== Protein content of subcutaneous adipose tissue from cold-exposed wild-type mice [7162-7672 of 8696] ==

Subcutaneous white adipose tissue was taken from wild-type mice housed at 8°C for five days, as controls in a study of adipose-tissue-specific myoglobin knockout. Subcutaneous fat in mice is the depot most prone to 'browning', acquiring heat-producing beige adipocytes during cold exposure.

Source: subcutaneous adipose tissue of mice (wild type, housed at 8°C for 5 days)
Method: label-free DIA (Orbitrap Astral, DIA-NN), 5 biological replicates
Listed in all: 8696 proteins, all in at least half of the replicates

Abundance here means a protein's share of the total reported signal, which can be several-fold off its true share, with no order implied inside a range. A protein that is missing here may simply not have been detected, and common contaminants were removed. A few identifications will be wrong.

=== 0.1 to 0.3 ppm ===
gene name,name
Aatf,Protein AATF
Acbd6,Acyl-CoA-binding domain-containing protein 6
Acot12,Acetyl-coenzyme A thioesterase
Acvr1,Activin receptor type-1
Adamts2,A disintegrin and metalloproteinase with thrombospondin motifs 2
Adamtsl2,ADAMTS-like protein 2
Adat1,tRNA-specific adenosine deaminase 1
Adat3,Probable inactive tRNA-specific adenosine deaminase-like protein 3
Adck5,Uncharacterized aarF domain-containing protein kinase 5
Adh4,All-trans-retinol dehydrogenase [NAD(+)] ADH4
Aff1,AF4/FMR2 family member 1
Aga,N(4)-(beta-N-acetylglucosaminyl)-L-asparaginase
Ak6,Adenylate kinase isoenzyme 6
Akt3,RAC-gamma serine/threonine-protein kinase
Aldh3a1,"Aldehyde dehydrogenase, dimeric NADP-preferring"
Als2cl,ALS2 C-terminal-like protein
Ammecr1l,AMMECR1-like protein
Amn1,Protein AMN1 homolog
Amot,Angiomotin
Ankrd13c,Ankyrin repeat domain-containing protein 13C
Apba1,Amyloid-beta A4 precursor protein-binding family A member 1
Apobec1,C->U-editing enzyme APOBEC-1
Arl2bp,ADP-ribosylation factor-like protein 2-binding protein
Asah2,Neutral ceramidase
Asb6,Ankyrin repeat and SOCS box protein 6
Asnsd1,Asparagine synthetase domain-containing protein 1
Atad2,ATPase family AAA domain-containing protein 2
Atat1,Alpha-tubulin N-acetyltransferase 1
Atf7,Cyclic AMP-dependent transcription factor ATF-7
Atr,Serine/threonine-protein kinase ATR
Atraid,All-trans retinoic acid-induced differentiation factor
Atxn1l,Ataxin-1-like
Atxn7l3b,Ataxin-7-like protein 3B
B3galnt1,"UDP-GalNAc:beta-1,3-N-acetylgalactosaminyltransferase 1"
B4galt7,"Beta-1,4-galactosyltransferase 7"
Bacc1,BPTF-associated chromatin complex component 1
Baz1a,Bromodomain adjacent to zinc finger domain protein 1A
Bbs4,BBSome complex member BBS4
Bbs7,BBSome complex member BBS7
Bcl7c,B-cell CLL/lymphoma 7 protein family member C
Bcl9l,B-cell CLL/lymphoma 9-like protein
Bmx,Cytoplasmic tyrosine-protein kinase BMX
Borcs5,BLOC-1-related complex subunit 5
Brk1,Protein BRICK1
Btc,Probetacellulin
Btnl10,Butyrophilin-like protein 10
C1qtnf5,Complement C1q tumor necrosis factor-related protein 5
Ca12,Carbonic anhydrase 12
Ca5a,"Carbonic anhydrase 5A, mitochondrial"
Cables1,CDK5 and ABL1 enzyme substrate 1
Cadps,Calcium-dependent secretion activator 1
Camkmt,Calmodulin-lysine N-methyltransferase
Camsap1,Calmodulin-regulated spectrin-associated protein 1
Casp2,Caspase-2
Ccdc141,Coiled-coil domain-containing protein 141
Ccdc3,Coiled-coil domain-containing protein 3
Ccpg1,Cell cycle progression protein 1
Ccr1,C-C chemokine receptor type 1
Ccser2,Serine-rich coiled-coil domain-containing protein 2
Cd40,Tumor necrosis factor receptor superfamily member 5
Cd5,T-cell surface glycoprotein CD5
Cd99l2,CD99 antigen-like protein 2
Cdadc1,Cytidine and dCMP deaminase domain-containing protein 1
Cdc27,Cell division cycle protein 27 homolog
Cdh11,Cadherin-11
Cdk19,Cyclin-dependent kinase 19
Cdr2,Cerebellar degeneration-related protein 2
Ceacam1,Cell adhesion molecule CEACAM1
Cebpz,CCAAT/enhancer-binding protein zeta
Cenpb,Major centromere autoantigen B
Cep104,Centrosomal protein of 104 kDa
Cep112,Centrosomal protein of 112 kDa
Cep76,Centrosomal protein of 76 kDa
Chac2,Putative glutathione-specific gamma-glutamylcyclotransferase 2
Chchd4,Mitochondrial intermembrane space import and assembly protein 40
Chchd5,Coiled-coil-helix-coiled-coil-helix domain-containing protein 5
Chd1,Chromodomain-helicase-DNA-binding protein 1
Chst1,Carbohydrate sulfotransferase 1
Clcn5,H(+)/Cl(-) exchange transporter 5
Clk3,Dual specificity protein kinase CLK3
Clock,Circadian locomoter output cycles protein kaput
Clstn3,Calsyntenin-3
Cnot6l,CCR4-NOT transcription complex subunit 6-like
Cntnap1,Contactin-associated protein 1
Coil,Coilin
Cpeb3,Cytoplasmic polyadenylation element-binding protein 3
Cracr2b,EF-hand calcium-binding domain-containing protein 4A
Cradd,Death domain-containing protein CRADD
Crtc1,CREB-regulated transcription coactivator 1
Cry2,Cryptochrome-2
Csf2rb,Cytokine receptor common subunit beta
Csgalnact2,Chondroitin sulfate N-acetylgalactosaminyltransferase 2
Csnk1g2,Casein kinase I isoform gamma-2
Cstf2,Cleavage stimulation factor subunit 2
Ctdspl2,CTD small phosphatase-like protein 2
Cwf19l2,CWF19-like protein 2
Cxxc1,CXXC-type zinc finger protein 1
Cyp1a2,Cytochrome P450 1A2
Cyp4a14,Cytochrome P450 4A14
Cyp4f3,Cytochrome P450 4F3
Cys1,Cystin-1
Dcun1d5,DCN1-like protein 5
Ddx10,Probable ATP-dependent RNA helicase DDX10
Ddx18,ATP-dependent RNA helicase DDX18
Ddx28,Probable ATP-dependent RNA helicase DDX28
Ddx47,Probable ATP-dependent RNA helicase DDX47
Ddx49,Probable ATP-dependent RNA helicase DDX49
Ddx51,ATP-dependent RNA helicase DDX51
Dennd1b,DENN domain-containing protein 1B
Dennd2b,DENN domain-containing protein 2B
Depdc5,GATOR1 complex protein DEPDC5
Dgcr8,Microprocessor complex subunit DGCR8
Dhx8,ATP-dependent RNA helicase DHX8
Dlg3,Disks large homolog 3
Dmac2,Distal membrane-arm assembly complex protein 2
Dmrt2,Doublesex- and mab-3-related transcription factor 2
Dnajc21,DnaJ homolog subfamily C member 21
Dnajc4,DnaJ homolog subfamily C member 4
Dnajc6,Auxilin
Dtnb,Dystrobrevin beta
Dus2,tRNA-dihydrouridine(20) synthase [NAD(P)+]-like
Dusp15,Dual specificity protein phosphatase 15
Dync2li1,Cytoplasmic dynein 2 light intermediate chain 1
E2f4,Transcription factor E2F4
Eed,Polycomb protein EED
Eef2kmt,Protein-lysine N-methyltransferase EEF2KMT
Ehmt2,Histone-lysine N-methyltransferase EHMT2
Ell,RNA polymerase II elongation factor ELL
Eln,Elastin
Elp5,Elongator complex protein 5
Enpp1,Ectonucleotide pyrophosphatase/phosphodiesterase family member 1
Erbb2,Receptor tyrosine-protein kinase erbB-2
Ercc1,DNA excision repair protein ERCC-1
Ercc2,General transcription and DNA repair factor IIH helicase subunit XPD
Ercc5,DNA excision repair protein ERCC-5
Ess2,Splicing factor ESS-2 homolog
Etnppl,Ethanolamine-phosphate phospho-lyase
Etv6,Transcription factor ETV6
Evc2,Limbin
Exoc3l4,Exocyst complex component 3-like protein 4
Eya3,Protein phosphatase EYA3
F7,Coagulation factor VII
Fam185a,Protein FAM185A
Fam241b,Protein FAM241B
Fam32a,Protein FAM32A
Fam83a,Protein FAM83A
Fastkd5,"FAST kinase domain-containing protein 5, mitochondrial"
Fbxl17,F-box/LRR-repeat protein 17
Fbxo33,F-box only protein 33
Fbxw5,F-box/WD repeat-containing protein 5
Fcgr4,Low affinity immunoglobulin gamma Fc region receptor III-A
Fchsd2,F-BAR and double SH3 domains protein 2
Fez2,Fasciculation and elongation protein zeta-2
Fkbp14,Peptidyl-prolyl cis-trans isomerase FKBP14
Flrt3,Leucine-rich repeat transmembrane protein FLRT3
Fnbp4,Formin-binding protein 4
Foxj2,Forkhead box protein J2
Ftsj3,pre-rRNA 2'-O-ribose RNA methyltransferase FTSJ3
Furin,Furin
Fzd7,Frizzled-7
Galnt10,Polypeptide N-acetylgalactosaminyltransferase 10
Galnt4,Polypeptide N-acetylgalactosaminyltransferase 4
Gch1,GTP cyclohydrolase 1
Gfod2,Glucose-fructose oxidoreductase domain-containing protein 2
Gga3,ADP-ribosylation factor-binding protein GGA3
Gimap6,GTPase IMAP family member 6
Ginm1,Glycoprotein integral membrane protein 1
Gipc3,PDZ domain-containing protein GIPC3
Gmeb1,Glucocorticoid modulatory element-binding protein 1
Gmeb2,Glucocorticoid modulatory element-binding protein 2
Gnl2,Nucleolar GTP-binding protein 2
Gnl3l,Guanine nucleotide-binding protein-like 3-like protein
Gp5,Platelet glycoprotein V
Gpatch8,G patch domain-containing protein 8
Gps2,G protein pathway suppressor 2
Gsdma,Gasdermin-A
Gse1,Genetic suppressor element 1
Gtf2e1,General transcription factor IIE subunit 1
Gtf2e2,General transcription factor IIE subunit 2
Gtpbp3,"5-taurinomethyluridine-[tRNA] synthase subunit GTPB3, mitochondrial"
Haghl,Hydroxyacylglutathione hydrolase-like protein
Haus1,HAUS augmin-like complex subunit 1
Haus4,HAUS augmin-like complex subunit 4
Haus5,HAUS augmin-like complex subunit 5
Hck,Tyrosine-protein kinase HCK
Heg1,Protein HEG homolog 1
Hexd,Hexosaminidase D
Hgh1,Protein HGH1 homolog
Hmgn3,High mobility group nucleosome-binding domain-containing protein 3
Hs6st1,Heparan-sulfate 6-O-sulfotransferase 1
Hsd17b2,Estradiol 17-beta-dehydrogenase 2
Hspbap1,HSPB1-associated protein 1
Hus1,Checkpoint protein HUS1
Hyal1,Hyaluronidase-1
Icoslg,ICOS ligand
Ids,Iduronate 2-sulfatase
Ifi203,Interferon-activable protein 203
Ift25,Intraflagellar transport protein 25 homolog
Ift70b,Intraflagellar transport protein 70B
Ift74,Intraflagellar transport protein 74 homolog
Ift80,Intraflagellar transport protein 80 homolog
Iqcb1,IQ calmodulin-binding motif-containing protein 1
Iqce,IQ domain-containing protein E
Irf2,Interferon regulatory factor 2
Itpkc,Inositol-trisphosphate 3-kinase C
Iyd,Iodotyrosine deiodinase 1
Jmjd1c,Probable JmjC domain-containing histone demethylation protein 2C
Kansl3,KAT8 regulatory NSL complex subunit 3
Katnal1,Katanin p60 ATPase-containing subunit A-like 1
Kctd5,BTB/POZ domain-containing protein KCTD5
Kctd9,BTB/POZ domain-containing protein KCTD9
Kdm2a,Lysine-specific demethylase 2A
Kifc3,Kinesin-like protein KIFC3
Klf4,Krueppel-like factor 4
Klhl2,Kelch-like protein 2
Klhl25,Kelch-like protein 25
Klhl7,Kelch-like protein 7
Lgr4,Leucine-rich repeat-containing G-protein coupled receptor 4
Lilrb4a,Leukocyte immunoglobulin-like receptor subfamily B member 4A
Lire1,LINE-1 retrotransposable element ORF1 protein
Lix1l,LIX1-like protein
Lnx1,E3 ubiquitin-protein ligase LNX
Loxl3,Lysyl oxidase homolog 3
Lpar4,Lysophosphatidic acid receptor 4
Lpcat2,Lysophosphatidylcholine acyltransferase 2
Lrp5,Low-density lipoprotein receptor-related protein 5
Lrrc1,Leucine-rich repeat-containing protein 1
Lrrc17,Leucine-rich repeat-containing protein 17
Lrrc39,Leucine-rich repeat-containing protein 39
Lvrn,Aminopeptidase Q
Maf1,Repressor of RNA polymerase III transcription MAF1 homolog
Mapk11,Mitogen-activated protein kinase 11
Mapkapk5,MAP kinase-activated protein kinase 5
Marchf6,E3 ubiquitin-protein ligase MARCHF6
Mbtps1,Membrane-bound transcription factor site-1 protease
Med11,Mediator of RNA polymerase II transcription subunit 11
Med12,Mediator of RNA polymerase II transcription subunit 12
Med20,Mediator of RNA polymerase II transcription subunit 20
Med22,Mediator of RNA polymerase II transcription subunit 22
Med30,Mediator of RNA polymerase II transcription subunit 30
Med4,Mediator of RNA polymerase II transcription subunit 4
Meox2,Homeobox protein MOX-2
Micu3,"Calcium uptake protein 3, mitochondrial"
Mier1,Mesoderm induction early response protein 1
Mindy4,Probable ubiquitin carboxyl-terminal hydrolase MINDY-4
Mmp23,Matrix metalloproteinase-23
Mphosph10,U3 small nucleolar ribonucleoprotein protein MPP10
Mrm1,"rRNA methyltransferase 1, mitochondrial"
Mtfr1,Mitochondrial fission regulator 1
Mthfd2l,"Bifunctional methylenetetrahydrofolate dehydrogenase/cyclohydrolase 2, mitochondrial"
Mtmr14,"Phosphatidylinositol-3,5-bisphosphate 3-phosphatase MTMR14"
Mtss2,Protein MTSS 2
Myo3b,Myosin-IIIb
Nabp2,SOSS complex subunit B1
Nav3,Neuron navigator 3
Ncapd2,Condensin complex subunit 1
Ncapg2,Condensin-2 complex subunit G2
Nde1,Nuclear distribution protein nudE homolog 1
Ndst1,Bifunctional heparan sulfate N-deacetylase/N-sulfotransferase 1
Neil1,Endonuclease 8-like 1
Nelfe,Negative elongation factor E
Nenf,Neudesin
Nfrkb,Nuclear factor related to kappa-B-binding protein
Nfya,Nuclear transcription factor Y subunit alpha
Nipa1,Magnesium transporter NIPA1
Nkap,NF-kappa-B-activating protein
Nle1,Notchless protein homolog 1
Nlrc4,NLR family CARD domain-containing protein 4
Nme6,Nucleoside diphosphate kinase 6
Nmes1,Normal mucosa of esophagus-specific gene 1 protein
Noc4l,Nucleolar complex protein 4 homolog
Nphp3,Nephrocystin-3
Nprl2,GATOR1 complex protein NPRL2
Nr1d1,Nuclear receptor subfamily 1 group D member 1
Nrcam,Neuronal cell adhesion molecule
Nsmaf,Protein FAN
Oas3,2'-5'-oligoadenylate synthase 3
Orc5,Origin recognition complex subunit 5
Osbpl10,Oxysterol-binding protein-related protein 10
Osgepl1,"tRNA N6-adenosine threonylcarbamoyltransferase, mitochondrial"
Ostm1,Osteopetrosis-associated transmembrane protein 1
Otop1,Proton channel OTOP1
Otub2,Ubiquitin thioesterase OTUB2
P01811,Ig heavy chain V region UPC10
P2rx1,P2X purinoceptor 1
Pan2,PAN2-PAN3 deadenylation complex catalytic subunit Pan2
Pcbp4,Poly(rC)-binding protein 4
Pcnt,Pericentrin
Pcolce2,Procollagen C-endopeptidase enhancer 2
Pde3a,"cGMP-inhibited 3',5'-cyclic phosphodiesterase 3A"
Pde7b,"3',5'-cyclic-AMP phosphodiesterase 7B"
Pear1,Platelet endothelial aggregation receptor 1
Peli2,E3 ubiquitin-protein ligase pellino homolog 2
Pex39,Peroxisomal biogenesis factor 39
Pfdn5,Prefoldin subunit 5
Pfkfb4,"6-phosphofructo-2-kinase/fructose-2,6-bisphosphatase 4"
Phc2,Polyhomeotic-like protein 2
Phf10,PHD finger protein 10
Phf20l1,PHD finger protein 20-like protein 1
Phf24,PHD finger protein 24
Phrf1,PHD and RING finger domain-containing protein 1
Pigb,"GPI alpha-1,2-mannosyltransferase 3"
Pigp,Phosphatidylinositol N-acetylglucosaminyltransferase subunit P
Pigq,Phosphatidylinositol N-acetylglucosaminyltransferase subunit Q
Pja2,E3 ubiquitin-protein ligase Praja-2
Pkp3,Plakophilin-3
Plat,Tissue-type plasminogen activator
Plekha3,Pleckstrin homology domain-containing family A member 3
Plekho1,Pleckstrin homology domain-containing family O member 1
Poll,DNA polymerase lambda
Polr1d,DNA-directed RNA polymerases I and III subunit RPAC2
Polr1f,DNA-directed RNA polymerase I subunit RPA43
Polr2i,DNA-directed RNA polymerase II subunit RPB9
Pop4,Ribonuclease P protein subunit p29
Ppfia2,Liprin-alpha-2
Ppp1r2,Protein phosphatase inhibitor 2
Ppp2r3d,Serine/threonine-protein phosphatase 2A regulatory subunit B'' subunit delta
Pqbp1,Polyglutamine-binding protein 1
Prim1,DNA primase small subunit
Prkd3,Serine/threonine-protein kinase D3
Prkn,E3 ubiquitin-protein ligase parkin
Prr5,Proline-rich protein 5
Psd3,PH and SEC7 domain-containing protein 3
Pstpip1,Proline-serine-threonine phosphatase-interacting protein 1
Ptges3l,Putative protein PTGES3L
Ptk7,Inactive tyrosine-protein kinase 7
Ptpn13,Tyrosine-protein phosphatase non-receptor type 13
Ptpn7,Tyrosine-protein phosphatase non-receptor type 7
Ptprk,Receptor-type tyrosine-protein phosphatase kappa
Pycr1,"Pyrroline-5-carboxylate reductase 1, mitochondrial"
Pyroxd1,Pyridine nucleotide-disulfide oxidoreductase domain-containing protein 1
Q80X32,UPF0461 protein C5orf24 homolog
Q9D7E4,UPF0449 protein C19orf25 homolog
Q9D937,Uncharacterized protein C11orf98 homolog
Qtrt1,Queuine tRNA-ribosyltransferase catalytic subunit 1
Rab11fip2,Rab11 family-interacting protein 2
Rab9b,Ras-related protein Rab-9B
Rabl2,Rab-like protein 2A
Rad17,Cell cycle checkpoint protein RAD17
Rad9a,Cell cycle checkpoint control protein RAD9A
Ramac,RNA guanine-N7 methyltransferase activating subunit
Ranbp17,Ran-binding protein 17
Rap1gap2,Rap1 GTPase-activating protein 2
Rassf1,Ras association domain-containing protein 1
Rbm12b2,RNA-binding protein 12B-B
Rbm19,Probable RNA-binding protein 19
Rbm5,RNA-binding protein 5
Rbms3,"RNA-binding motif, single-stranded-interacting protein 3"
Rccd1,RCC1 domain-containing protein 1
Rcor1,REST corepressor 1
Reep4,Receptor expression-enhancing protein 4
Rere,Arginine-glutamic acid dipeptide repeats protein
Ret,Proto-oncogene tyrosine-protein kinase receptor Ret
Rexo4,RNA exonuclease 4
Rfc3,Replication factor C subunit 3
Rfx1,MHC class II regulatory factor RFX1
Rfx5,DNA-binding protein Rfx5
Rgcc,Regulator of cell cycle RGCC
Rhbdd1,Rhomboid-related protein 4
Ric8b,Chaperone Ric-8B
Rlig1,RNA ligase 1
Rnaseh2c,Ribonuclease H2 subunit C
Rnf10,E3 ubiquitin-protein ligase RNF10
Rnf187,E3 ubiquitin-protein ligase RNF187
Rnf26,E3 ubiquitin-protein ligase RNF26
Rnf41,E3 ubiquitin-protein ligase NRDP1
Rreb1,Ras-responsive element-binding protein 1
Rsad1,"Radical S-adenosyl methionine domain-containing protein 1, mitochondrial"
Rspry1,RING finger and SPRY domain-containing protein 1
Rtn4rl2,Reticulon-4 receptor-like 2
Rtp4,Receptor-transporting protein 4
Rxrg,Retinoic acid receptor RXR-gamma
Sash3,SAM and SH3 domain-containing protein 3
Sbspon,Somatomedin-B and thrombospondin type-1 domain-containing protein
Scap,Sterol regulatory element-binding protein cleavage-activating protein
Scarf1,Scavenger receptor class F member 1
Sde2,Splicing regulator SDE2
Selenom,Selenoprotein M
Sell,L-selectin
Sema6a,Semaphorin-6A
Senp3,Sentrin-specific protease 3
Senp7,Sentrin-specific protease 7
Sergef,Secretion-regulating guanine nucleotide exchange factor
Serinc5,Serine incorporator 5
Serpinb2,"Plasminogen activator inhibitor 2, macrophage"
Sesn1,Sestrin-1
Setd6,N-lysine methyltransferase SETD6
Setdb1,Histone-lysine N-methyltransferase SETDB1
Sh3bp5,SH3 domain-binding protein 5
Shfl,Shiftless antiviral inhibitor of ribosomal frameshifting protein homolog
Siae,Sialate O-acetylesterase
Sipa1l2,Signal-induced proliferation-associated 1-like protein 2
Skap2,Src kinase-associated phosphoprotein 2
Slc11a2,Natural resistance-associated macrophage protein 2
Slc14a1,Urea transporter 1
Slc20a1,Sodium-dependent phosphate transporter 1
Slc22a23,Solute carrier family 22 member 23
Slc22a4,Solute carrier family 22 member 4
Slc25a21,Mitochondrial 2-oxodicarboxylate carrier
Slc26a2,Sulfate transporter
Slc2a2,"Solute carrier family 2, facilitated glucose transporter member 2"
Slc35a1,CMP-sialic acid transporter
Slc35a2,UDP-galactose translocator
Slc36a1,Proton-coupled amino acid transporter 1
Slc39a10,Zinc transporter ZIP10
Slc39a13,Zinc transporter ZIP13
Slc7a5,Large neutral amino acids transporter small subunit 1
Smc5,Structural maintenance of chromosomes protein 5
Smg6,Telomerase-binding protein EST1A
Smyd4,Protein-lysine N-methyltransferase SMYD4
Snap25,Synaptosomal-associated protein 25
Snx29,Sorting nexin-29
Sp3,Transcription factor Sp3
Spata6,Spermatogenesis-associated protein 6
Spen,Msx2-interacting protein
Sppl2b,Signal peptide peptidase-like 2B
Spry4,Protein sprouty homolog 4
Spsb2,SPRY domain-containing SOCS box protein 2
Ssc5d,Soluble scavenger receptor cysteine-rich domain-containing protein SSC5D
St3gal2,"CMP-N-acetylneuraminate-beta-galactosamide-alpha-2,3-sialyltransferase 2"
St3gal6,"Type 2 lactosamine alpha-2,3-sialyltransferase"
St7,Suppressor of tumorigenicity 7 protein
Suds3,Sin3 histone deacetylase corepressor complex component SDS3
Sv2c,Synaptic vesicle glycoprotein 2C
Syt12,Synaptotagmin-12
Taf1,Transcription initiation factor TFIID subunit 1
Taf7,Transcription initiation factor TFIID subunit 7
Tafazzin,Tafazzin
Tamalin,General receptor for phosphoinositides 1-associated scaffold protein
Tank,TRAF family member-associated NF-kappa-B activator
Tcp11l1,T-complex protein 11-like protein 1
Tcp11l2,T-complex protein 11-like protein 2
Tdg,G/T mismatch-specific thymine DNA glycosylase
Tdp2,Tyrosyl-DNA phosphodiesterase 2
Tent4b,Terminal nucleotidyltransferase 4B
Tfcp2,Alpha-globin transcription factor CP2
Tia1,Cytotoxic granule associated RNA binding protein TIA1
Timm10b,Mitochondrial import inner membrane translocase subunit Tim10 B
Tle4,Transducin-like enhancer protein 4
Tlr13,Toll-like receptor 13
Tm2d3,TM2 domain-containing protein 3
Tmem184b,Transmembrane protein 184B
Tmem268,Transmembrane protein 268
Tmem35b,Transmembrane protein 35B
Tmem50b,Transmembrane protein 50B
Tmem59,Transmembrane protein 59
Tmem9,Proton-transporting V-type ATPase complex assembly regulator TMEM9
Tmtc4,Protein O-mannosyl-transferase TMTC4
Tmub2,Transmembrane and ubiquitin-like domain-containing protein 2
Tnfaip1,BTB/POZ domain-containing adapter for CUL3-mediated RhoA degradation protein 2
Tnfaip2,Tumor necrosis factor alpha-induced protein 2
Tnks,Poly [ADP-ribose] polymerase tankyrase-1
Tox4,TOX high mobility group box family member 4
Tpcn2,Two pore channel protein 2
Trim2,Tripartite motif-containing protein 2
Trim26,Tripartite motif-containing protein 26
Trim34a,E3 ubiquitin-protein ligase TRIM34A
Trim35,E3 ubiquitin-protein ligase TRIM35
Trip13,Pachytene checkpoint protein 2 homolog
Trpc4ap,Short transient receptor potential channel 4-associated protein
Tsen2,tRNA-splicing endonuclease subunit Sen2
Tsen54,tRNA-splicing endonuclease subunit Sen54
Tspan7,Tetraspanin-7
Tspan8,Tetraspanin-8
Tstd2,Thiosulfate sulfurtransferase/rhodanese-like domain-containing protein 2
Ttc12,Tetratricopeptide repeat protein 12
Ttc33,Tetratricopeptide repeat protein 33
Ttf2,Transcription termination factor 2
Tubgcp5,Gamma-tubulin complex component 5
Ubash3b,Ubiquitin-associated and SH3 domain-containing protein B
Ube2g2,Ubiquitin-conjugating enzyme E2 G2
Ubxn7,UBX domain-containing protein 7
Ulk3,Serine/threonine-protein kinase ULK3
Uqcc4,Ubiquinol-cytochrome c reductase complex assembly factor 4
Usf1,Upstream stimulatory factor 1
Usp32,Ubiquitin carboxyl-terminal hydrolase 32
Usp38,Ubiquitin carboxyl-terminal hydrolase 38
Utp11,Probable U3 small nucleolar RNA-associated protein 11
Utp18,U3 small nucleolar RNA-associated protein 18 homolog
Utp25,U3 small nucleolar RNA-associated protein 25 homolog
Vamp4,Vesicle-associated membrane protein 4
Vash1,Tubulinyl-Tyr carboxypeptidase 1
Vav2,Guanine nucleotide exchange factor VAV2
Vps54,Vacuolar protein sorting-associated protein 54
Vps72,Vacuolar protein sorting-associated protein 72 homolog
Vrk3,Serine/threonine-protein kinase VRK3
Wdr19,WD repeat-containing protein 19
Wdr54,WD repeat-containing protein 54
Wdr62,WD repeat-containing protein 62
Wdr83,WD repeat domain-containing protein 83
Whamm,"WASP homolog-associated protein with actin, membranes and microtubules"
Wipf2,WAS/WASL-interacting protein family member 2
Wipf3,WAS/WASL-interacting protein family member 3
Wtap,Pre-mRNA-splicing regulator WTAP
Xirp1,Xin actin-binding repeat-containing protein 1
Xpa,DNA repair protein complementing XP-A cells homolog
Xpnpep2,Xaa-Pro aminopeptidase 2
Xrcc4,DNA repair protein XRCC4
Zcrb1,Zinc finger CCHC-type and RNA-binding motif-containing protein 1
Zfp36l2,mRNA decay activator protein ZFP36L2
Zhx1,Zinc fingers and homeoboxes protein 1
Zkscan3,Zinc finger protein with KRAB and SCAN domains 3
Zmat2,Zinc finger matrin-type protein 2
Zmym3,Zinc finger MYM-type protein 3
Zmynd11,Zinc finger MYND domain-containing protein 11
Znf219,Zinc finger protein 219
Znf423,Zinc finger protein 423
Znf511,Zinc finger protein 511
Znf592,Zinc finger protein 592
Znf787,Zinc finger protein 787
Znhit2,Zinc finger HIT domain-containing protein 2